Homo sapiens RNF19A E3 ubiquitin-protein ligase RNF19A

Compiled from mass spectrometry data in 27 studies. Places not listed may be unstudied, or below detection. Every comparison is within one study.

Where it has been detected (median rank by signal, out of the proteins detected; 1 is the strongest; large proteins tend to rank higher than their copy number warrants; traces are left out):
• pancreatic cancer cells [rank 2400 of 6300 (1 study)]
• LM2 cells [rank 3200 of 7400 (1 study)]
• IMR-90 cells [rank 4000 of 7500 (1 study)]
• D283 Med cells [rank 5500 of 9600 (1 study)]
• BT-549 cells [rank 4800 of 7000 (1 study)]
• Huh7 cells [rank 6800 of 11000 (1 study)]

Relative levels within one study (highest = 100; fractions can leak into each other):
• BT-549 cells 100, HCC1954 cells 36, HCC1187 cells 31, LCC2 cells 28, down to HCC1937 cells 25
• HCC1419 cells 100, SUM149PT cells 38, BT-20 cells 35, HCC1143 cells 32, down to T47D cells 24
• BT-549 cells 100, MDA-MB-453 cells 40, HCC1937 cells 31, MDA-MB-231 cells 30, down to HCC2157 cells 24
• COG-LL-317 cells 100, CCRF-SB cells 99, KARPAS-45 cells 97, COG-LL-356h cells 92, down to MOLT-14 cells 26
• fractions of MDA-MB-231 cells: small extracellular vesicles 100, blebbisomes 52, motile vesicles 23, large extracellular vesicles 18

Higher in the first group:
• FBL knockdown vs scrambled control, 96 h [cultured human cells]: 1.5-fold (n=3)
• gefitinib-resistant HCC827/GR vs parental HCC827 [human HCC827 lung adenocarcinoma cells]: 2.7-fold (n=3)
• LYSET knockout vs wild type [lysosomes purified from human HEK293T cells]: 6.2-fold (n=3)
• 1 mM FAC vs untreated [human Huh7 hepatoma cells]: 1.7-fold (n=4)
• 10 mM FAC vs untreated [human Huh7 hepatoma cells]: 2.8-fold (n=4)
• 1 mM FAC with copper vs untreated [human Huh7 hepatoma cells]: 1.8-fold (n=4)
• 10 mM FAC with copper vs untreated [human Huh7 hepatoma cells]: 2.6-fold (n=4)
• day 7 of differentiation vs day 0 iPSCs [human Ff-I01 iPSCs differentiated into hepatocyte-like cells in 2D culture]: 2.8-fold (n=3)
• day 9 of differentiation vs day 0 iPSCs [human Ff-I01 iPSCs differentiated into hepatocyte-like cells in 2D culture]: 2.1-fold (n=3)
• day 11 of differentiation vs day 0 iPSCs [human Ff-I01 iPSCs differentiated into hepatocyte-like cells in 2D culture]: 2.9-fold (n=3)
• day 13 of differentiation vs day 0 iPSCs [human Ff-I01 iPSCs differentiated into hepatocyte-like cells in 2D culture]: 4.6-fold (n=3); this study has 2 more such comparisons
• IFN-γ (48 h) vs no IFN-γ, both with PTP4A1 siRNA [human NCI-H1944 lung adenocarcinoma cells]: 1.4-fold (n=3)
• 10 µM TBBPS vs DMSO (8 days) [in vitro differentiated human SGBS adipocytes]: 2.9-fold (n=4)
• differentiation for 10 days vs undifferentiated, wild type [human SH-SY5Y neuroblastoma cells]: 1.6-fold (n=3)
• chloroquine vs untreated [small extracellular vesicles from human triple-negative breast cancer cells]: 1.8-fold (n=3)
• chloroquine vs untreated, both in MAP1LC3B knockout [small extracellular vesicles from human triple-negative breast cancer cells]: 1.7-fold (n=2)
• 100 mM ethanol for 48 h vs untreated [human VL-17A cells (HepG2 derivative overexpressing alcohol dehydrogenase and CYP2E1)]: 1.9-fold (n=5)

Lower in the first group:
• replicative senescent vs proliferative [NP-40-insoluble fraction of human IMR90 lung fibroblasts]: 1.5-fold (n=4)
• replicative senescent vs proliferative, both ATP-supplemented [NP-40-insoluble fraction of human IMR90 lung fibroblasts]: 1.7-fold (n=4)
• replicative senescent vs proliferative [total lysate of human IMR90 lung fibroblasts]: 1.6-fold (n=4)
• DMAG-17 (3 days) vs untreated [proliferative early-passage human IMR90 lung fibroblasts]: 1.6-fold (n=3)
• hydrogen peroxide (2 h, lysed 24 h later) vs untreated [proliferative early-passage human IMR90 lung fibroblasts]: 1.7-fold (n=3)
• 5 uM brequinar (7 days) vs DMSO [human PaTu-8902 pancreatic cancer cells]: 1.6-fold (n=3)

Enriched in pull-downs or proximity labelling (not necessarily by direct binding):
• HA-SARS-CoV-2 ORF3 pull-down vs control pull-down [anti-HA pull-downs from human A549 cells expressing HA-tagged viral proteins]: 9.2-fold (n=4)

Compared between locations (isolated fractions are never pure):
• MoVes vs small EVs [extracellular vesicles from human MDA-MB-231 breast cancer cells]: 4.2-fold lower (n=3)

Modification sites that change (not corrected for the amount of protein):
• S518 phosphorylation (Q9NV58): 10% serum (10 min) vs untreated [human cardiac myocytes (HCM) in culture]: 1.7-fold lower (n=4)
• S518 phosphorylation (Q9NV58): 10% serum (10 min) vs untreated [human HaCaT cells]: 14-fold lower (n=4)
• S518 phosphorylation (Q9NV58): 10% serum (10 min) vs untreated [human ML-1 cells]: 2.4-fold lower (n=4)
• S599 phosphorylation (Q9NV58): vvDD-IL2 vaccinia virus infection vs mock [human PANC-1 pancreatic carcinoma cells]: 1.8-fold lower (n=4)
• S631 phosphorylation (Q9NV58): orthochromatic stage vs polychromatophilic stage [FACS-sorted erythroid cells from in vitro differentiation of human CD34+ hematopoietic stem and progenitor cells]: 2.8-fold higher (n=4)
• S66 phosphorylation (Q9NV58): 30 min anti-IgM stimulation vs unstimulated, both with DMSO solvent [human BL-2 Burkitt lymphoma cells]: 1.5-fold higher (n=2)
• S66 phosphorylation (Q9NV58): 10% serum (10 min) vs untreated [human DLD-1 cells]: 3.8-fold higher (n=4)
• S66 phosphorylation (Q9NV58): glucagon vs vehicle [human hepatocellular carcinoma cells, phosphopeptide-enriched]: 4-fold higher (n=4)
• S69 phosphorylation (Q9NV58): 10% serum (10 min) vs untreated [human BT-474 cells]: 3.5-fold lower (n=4)
• S69 phosphorylation (Q9NV58): 10% serum (10 min) vs untreated [human cardiac myocytes (HCM) in culture]: 3.4-fold lower (n=4)
• S69 phosphorylation (Q9NV58): 10% serum (10 min) vs untreated [human ML-1 cells]: 3.4-fold lower (n=4)
• Y573 phosphorylation (Q9NV58): 10% serum (10 min) vs untreated [human HepG2 cells]: 13-fold lower (n=4)